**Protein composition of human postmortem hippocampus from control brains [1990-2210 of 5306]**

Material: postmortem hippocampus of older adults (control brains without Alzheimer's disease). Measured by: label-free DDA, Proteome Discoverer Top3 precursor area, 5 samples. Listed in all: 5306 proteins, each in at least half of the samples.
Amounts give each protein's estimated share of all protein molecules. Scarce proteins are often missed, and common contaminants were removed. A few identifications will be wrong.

rank	gene_name	name	abundance (ppm)	seen_in
1990	TMLHE	Trimethyllysine dioxygenase, mitochondrial	56	5/5
1991	CACNB3	Voltage-dependent L-type calcium channel subunit beta-3	56	5/5
1992	CHDH	Choline dehydrogenase, mitochondrial	56	5/5
1993	GET3	ATPase GET3	56	5/5
1994	DIAPH1	Protein diaphanous homolog 1	56	5/5
1995	GRM3	Metabotropic glutamate receptor 3	56	5/5
1996	STXBP6	Syntaxin-binding protein 6	55	5/5
1997	NUDT4	Diphosphoinositol polyphosphate phosphohydrolase 2	55	5/5
1998	TMEM11	Transmembrane protein 11, mitochondrial	55	5/5
1999	RPL10A	Large ribosomal subunit protein uL1	55	5/5
2000	HYCC2	Hyccin 2	55	5/5
2001	AIFM1	Apoptosis-inducing factor 1, mitochondrial	55	5/5
2002	PDCD5	Programmed cell death protein 5	55	5/5
2003	LDHA	L-lactate dehydrogenase A chain	55	5/5
2004	GRK6	G protein-coupled receptor kinase 6	55	5/5
2005	IGHG3	Immunoglobulin heavy constant gamma 3	55	5/5
2006	NQO2	Ribosyldihydronicotinamide dehydrogenase [quinone]	55	5/5
2007	CIRBP	Cold-inducible RNA-binding protein	55	5/5
2008	SYNCRIP	Heterogeneous nuclear ribonucleoprotein Q	55	5/5
2009	PTMA	Prothymosin alpha	55	5/5
2010	CRTC1	CREB-regulated transcription coactivator 1	54	5/5
2011	PPP1R9A	Neurabin-1	54	5/5
2012	CPNE4	Copine-4	54	5/5
2013	EEF1D	Elongation factor 1-delta	54	5/5
2014	RASGRF2	Ras-specific guanine nucleotide-releasing factor 2	54	5/5
2015	DIP2B	Disco-interacting protein 2 homolog B	54	5/5
2016	RBMX	RNA-binding motif protein, X chromosome	54	5/5
2017	C11orf54	Ester hydrolase C11orf54	54	5/5
2018	SPARCL1	SPARC-like protein 1	54	5/5
2019	STRIP1	Striatin-interacting protein 1	54	5/5
2020	DNAJA4	DnaJ homolog subfamily A member 4	54	5/5
2021	HINT3	Adenosine 5'-monophosphoramidase HINT3	54	5/5
2022	BRI3BP	BRI3-binding protein	54	5/5
2023	NIT1	Deaminated glutathione amidase	54	5/5
2024	PPP2R5C	Serine/threonine-protein phosphatase 2A 56 kDa regulatory subunit gamma isoform	54	5/5
2025	FGF12	Fibroblast growth factor 12	54	5/5
2026	RFTN1	Raftlin	54	5/5
2027	RNF123	E3 ubiquitin-protein ligase RNF123	54	5/5
2028	SOS1	Son of sevenless homolog 1	54	5/5
2029	TOP2B	DNA topoisomerase 2-beta	53	5/5
2030	RELA	Transcription factor p65	53	5/5
2031	PDPK1	3-phosphoinositide-dependent protein kinase 1	53	5/5
2032	KYAT3	Kynurenine--oxoglutarate transaminase 3	53	5/5
2033	PLS3	Plastin-3	53	5/5
2034	STT3B	Dolichyl-diphosphooligosaccharide--protein glycosyltransferase subunit STT3B	53	5/5
2035	MSRB2	Methionine-R-sulfoxide reductase B2, mitochondrial	53	5/5
2036	CACNA1A	Voltage-dependent P/Q-type calcium channel subunit alpha-1A	53	5/5
2037	DBNL	Drebrin-like protein	53	5/5
2038	DNAJC13	DnaJ homolog subfamily C member 13	53	5/5
2039	USP24	Ubiquitin carboxyl-terminal hydrolase 24	53	5/5
2040	UBE2K	Ubiquitin-conjugating enzyme E2 K	53	5/5
2041	AARSD1	Alanyl-tRNA editing protein Aarsd1	53	5/5
2042	ERO1A	ERO1-like protein alpha	53	5/5
2043	AHNAK2	Protein AHNAK2	53	5/5
2044	AK2	Adenylate kinase 2, mitochondrial	53	5/5
2045	ACP1	Low molecular weight phosphotyrosine protein phosphatase	53	5/5
2046	CEP41	Centrosomal protein of 41 kDa	53	5/5
2047	CCDC85B	Coiled-coil domain-containing protein 85B	53	5/5
2048	PSME1	Proteasome activator complex subunit 1	52	5/5
2049	SRSF9	Serine/arginine-rich splicing factor 9	52	5/5
2050	DYNLRB1	Dynein light chain roadblock-type 1	52	5/5
2051	TRAPPC12	Trafficking protein particle complex subunit 12	52	5/5
2052	LYRM4	LYR motif-containing protein 4	52	5/5
2053	CNBP	CCHC-type zinc finger nucleic acid binding protein	52	5/5
2054	GPX1	Glutathione peroxidase 1	52	5/5
2055	ALG5	Dolichyl-phosphate beta-glucosyltransferase	52	5/5
2056	CABLES1	CDK5 and ABL1 enzyme substrate 1	52	5/5
2057	REEP2	Receptor expression-enhancing protein 2	52	5/5
2058	ECHDC1	Ethylmalonyl-CoA decarboxylase	52	5/5
2059	SNAP29	Synaptosomal-associated protein 29	52	5/5
2060	DIP2A	Disco-interacting protein 2 homolog A	52	5/5
2061	VPS28	Vacuolar protein sorting-associated protein 28 homolog	52	5/5
2062	CHMP2A	Charged multivesicular body protein 2a	52	5/5
2063	KIF3B	Kinesin-like protein KIF3B	52	5/5
2064	GRID1	Glutamate receptor ionotropic, delta-1	52	5/5
2065	SMARCC2	SWI/SNF complex subunit SMARCC2	52	5/5
2066	RANGAP1	Ran GTPase-activating protein 1	52	5/5
2067	VPS13D	Intermembrane lipid transfer protein VPS13D	51	5/5
2068	STK39	STE20/SPS1-related proline-alanine-rich protein kinase	51	5/5
2069	ADPRS	ADP-ribosylhydrolase ARH3	51	5/5
2070	COPS7A	COP9 signalosome complex subunit 7a	51	5/5
2071	PTEN	Phosphatidylinositol 3,4,5-trisphosphate 3-phosphatase and dual-specificity protein phosphatase PTEN	51	5/5
2072	SH2D5	SH2 domain-containing protein 5	51	5/5
2073	AIP	AH receptor-interacting protein	51	5/5
2074	COA6	Cytochrome c oxidase assembly factor 6 homolog	51	5/5
2075	CLUH	Clustered mitochondria protein homolog	51	5/5
2076	C4BPA	C4b-binding protein alpha chain	51	5/5
2077	ERC1	ELKS/Rab6-interacting/CAST family member 1	51	5/5
2078	TPRG1L	Tumor protein p63-regulated gene 1-like protein	51	5/5
2079	MYO1C	Unconventional myosin-Ic	51	5/5
2080	NES	Nestin	51	5/5
2081	ECI1	Enoyl-CoA delta isomerase 1, mitochondrial	51	4/5
2082	UBL4A	Ubiquitin-like protein 4A	51	5/5
2083	TCF25	Ribosome quality control complex subunit TCF25	51	5/5
2084	LMBRD2	G-protein coupled receptor-associated protein LMBRD2	51	5/5
2085	CHID1	Chitinase domain-containing protein 1	51	5/5
2086	FRMD5	FERM domain-containing protein 5	51	5/5
2087	RAB13	Ras-related protein Rab-13	51	5/5
2088	ETHE1	Persulfide dioxygenase ETHE1, mitochondrial	51	5/5
2089	CPPED1	Serine/threonine-protein phosphatase CPPED1	51	5/5
2090	DNAJC5	DnaJ homolog subfamily C member 5	51	5/5
2091	PKP2	Plakophilin-2	51	5/5
2092	MAPK10	Mitogen-activated protein kinase 10	51	5/5
2093	ISOC2	Isochorismatase domain-containing protein 2	50	5/5
2094	RPL27A	Large ribosomal subunit protein uL15	50	5/5
2095	CPT2	Carnitine O-palmitoyltransferase 2, mitochondrial	50	5/5
2096	RSL1D1	Ribosomal L1 domain-containing protein 1	50	5/5
2097	HID1	Protein HID1	50	5/5
2098	PPFIA1	Liprin-alpha-1	50	5/5
2099	PLEKHA6	Pleckstrin homology domain-containing family A member 6	50	5/5
2100	MTX2	Metaxin-2	50	5/5
2101	SCGN	Secretagogin	50	5/5
2102	PNPT1	Polyribonucleotide nucleotidyltransferase 1, mitochondrial	50	5/5
2103	MTFR1L	Mitochondrial fission regulator 1-like	50	5/5
2104	LPGAT1	Acyl-CoA:lysophosphatidylglycerol acyltransferase 1	50	5/5
2105	AGFG1	Arf-GAP domain and FG repeat-containing protein 1	50	5/5
2106	TXNRD2	Thioredoxin reductase 2, mitochondrial	50	5/5
2107	GFRA2	GDNF family receptor alpha-2	50	5/5
2108	CKAP4	Cytoskeleton-associated protein 4	50	5/5
2109	SLC25A20	Mitochondrial carnitine/acylcarnitine carrier protein	50	5/5
2110	CAPG	Macrophage-capping protein	49	5/5
2111	VBP1	Prefoldin subunit 3	49	5/5
2112	ELAVL1	ELAV-like protein 1	49	5/5
2113	BCKDK	Branched-chain alpha-ketoacid dehydrogenase kinase	49	5/5
2114	NAE1	NEDD8-activating enzyme E1 regulatory subunit	49	5/5
2115	RPL23A	Large ribosomal subunit protein uL23	49	5/5
2116	PIK3R1	Phosphatidylinositol 3-kinase regulatory subunit alpha	49	5/5
2117	CRTAC1	Cartilage acidic protein 1	49	5/5
2118	ELFN2	Protein phosphatase 1 regulatory subunit 29	49	5/5
2119	CADPS2	Calcium-dependent secretion activator 2	49	5/5
2120	DYNC1I2	Cytoplasmic dynein 1 intermediate chain 2	49	5/5
2121	CCS	Copper chaperone for superoxide dismutase	49	5/5
2122	EHD2	EH domain-containing protein 2	49	5/5
2123	GTPBP1	GTP-binding protein 1	49	5/5
2124	RUSF1	RUS family member 1	49	5/5
2125	ABL2	Tyrosine-protein kinase ABL2	49	5/5
2126	NKIRAS1	NF-kappa-B inhibitor-interacting Ras-like protein 1	49	5/5
2127	UFL1	E3 UFM1-protein ligase 1	49	5/5
2128	DDX5	Probable ATP-dependent RNA helicase DDX5	49	5/5
2129	SNU13	NHP2-like protein 1	49	5/5
2130	PLXNB2	Plexin-B2	49	5/5
2131	FBXL18	F-box/LRR-repeat protein 18	49	5/5
2132	DLGAP4	Disks large-associated protein 4	48	5/5
2133	VPS33A	Vacuolar protein sorting-associated protein 33A	48	5/5
2134	PDE1B	Dual specificity calcium/calmodulin-dependent 3',5'-cyclic nucleotide phosphodiesterase 1B	48	5/5
2135	ATG7	Ubiquitin-like modifier-activating enzyme ATG7	48	5/5
2136	VPS11	Vacuolar protein sorting-associated protein 11 homolog	48	5/5
2137	GRIA4	Glutamate receptor 4	48	5/5
2138	HMGN3	High mobility group nucleosome-binding domain-containing protein 3	48	5/5
2139	CSK	Tyrosine-protein kinase CSK	48	5/5
2140	LYPLA2	Acyl-protein thioesterase 2	48	5/5
2141	ILVBL	2-hydroxyacyl-CoA lyase 2	48	5/5
2142	MAN2C1	Alpha-mannosidase 2C1	48	5/5
2143	CDC42EP1	Cdc42 effector protein 1	48	5/5
2144	GCLM	Glutamate--cysteine ligase regulatory subunit	48	5/5
2145	ARHGEF6	Rho guanine nucleotide exchange factor 6	48	5/5
2146	NUMB	Protein numb homolog	48	5/5
2147	GPSM1	G-protein-signaling modulator 1	48	5/5
2148	LGI1	Leucine-rich glioma-inactivated protein 1	48	5/5
2149	SCYL1	N-terminal kinase-like protein	48	5/5
2150	EPM2AIP1	EPM2A-interacting protein 1	48	5/5
2151	PPIL1	Peptidyl-prolyl cis-trans isomerase-like 1	47	5/5
2152	BCAM	Basal cell adhesion molecule	47	5/5
2153	SEZ6L2	Seizure 6-like protein 2	47	5/5
2154	CNNM1	Metal transporter CNNM1	47	5/5
2155	OLFM1	Noelin	47	5/5
2156	DDX19B	ATP-dependent RNA helicase DDX19B	47	5/5
2157	SESTD1	SEC14 domain and spectrin repeat-containing protein 1	47	5/5
2158	KPNA4	Importin subunit alpha-3	47	5/5
2159	ZER1	Protein zer-1 homolog	47	5/5
2160	CSNK2B	Casein kinase II subunit beta	47	5/5
2161	NISCH	Nischarin	47	5/5
2162	SMS	Spermine synthase	47	5/5
2163	CTSZ	Cathepsin Z	47	5/5
2164	ACAD8	Isobutyryl-CoA dehydrogenase, mitochondrial	47	5/5
2165	BRSK2	Serine/threonine-protein kinase BRSK2	47	5/5
2166	CMAS	N-acylneuraminate cytidylyltransferase	47	5/5
2167	SNAP23	Synaptosomal-associated protein 23	47	5/5
2168	SRPRA	Signal recognition particle receptor subunit alpha	47	5/5
2169	TRIM9	E3 ubiquitin-protein ligase TRIM9	47	5/5
2170	GAB2	GRB2-associated-binding protein 2	47	5/5
2171	VPS36	Vacuolar protein-sorting-associated protein 36	47	5/5
2172	APC	Adenomatous polyposis coli protein	47	5/5
2173	SF1	Splicing factor 1	47	5/5
2174	EDIL3	EGF-like repeat and discoidin I-like domain-containing protein 3	47	5/5
2175	IDH3B	Isocitrate dehydrogenase [NAD] subunit beta, mitochondrial	47	5/5
2176	SLC32A1	Vesicular inhibitory amino acid transporter	47	5/5
2177	TIMM13	Mitochondrial import inner membrane translocase subunit Tim13	47	5/5
2178	EHBP1	EH domain-binding protein 1	47	5/5
2179	MFSD4A	Major facilitator superfamily domain-containing protein 4A	47	5/5
2180	SYT3	Synaptotagmin-3	46	5/5
2181	HOMER3	Homer protein homolog 3	46	5/5
2182	EEFSEC	Selenocysteine-specific elongation factor	46	5/5
2183	RDH11	Retinol dehydrogenase 11	46	5/5
2184	CLASP2	CLIP-associating protein 2	46	5/5
2185	LCP1	Plastin-2	46	5/5
2186	WDR44	WD repeat-containing protein 44	46	5/5
2187	CPNE7	Copine-7	46	5/5
2188	SORBS2	Sorbin and SH3 domain-containing protein 2	46	5/5
2189	SLC25A10	Mitochondrial dicarboxylate carrier	46	5/5
2190	LMAN1	Protein ERGIC-53	46	5/5
2191	ITPKB	Inositol-trisphosphate 3-kinase B	46	5/5
2192	RTN4RL2	Reticulon-4 receptor-like 2	46	5/5
2193	PPP1R21	Protein phosphatase 1 regulatory subunit 21	46	5/5
2194	KCMF1	E3 ubiquitin-protein ligase KCMF1	46	5/5
2195	GPR37	Prosaposin receptor GPR37	46	5/5
2196	LIN7A	Protein lin-7 homolog A	46	5/5
2197	TRIM47	E3 ubiquitin-protein ligase TRIM47	46	5/5
2198	NAXE	NAD(P)H-hydrate epimerase	45	5/5
2199	DHX30	ATP-dependent RNA helicase DHX30	45	5/5
2200	MLEC	Malectin	45	5/5
2201	RGN	Regucalcin	45	5/5
2202	HECW2	E3 ubiquitin-protein ligase HECW2	45	5/5
2203	SGTA	Small glutamine-rich tetratricopeptide repeat-containing protein alpha	45	5/5
2204	DUT	Deoxyuridine 5'-triphosphate nucleotidohydrolase, mitochondrial	45	5/5
2205	IGLON5	IgLON family member 5	45	5/5
2206	SYNJ2BP	Synaptojanin-2-binding protein	45	5/5
2207	VWF	von Willebrand factor	45	5/5
2208	EHD4	EH domain-containing protein 4	45	5/5
2209	YLPM1	YLP motif-containing protein 1	45	5/5
2210	AKT3	RAC-gamma serine/threonine-protein kinase	45	5/5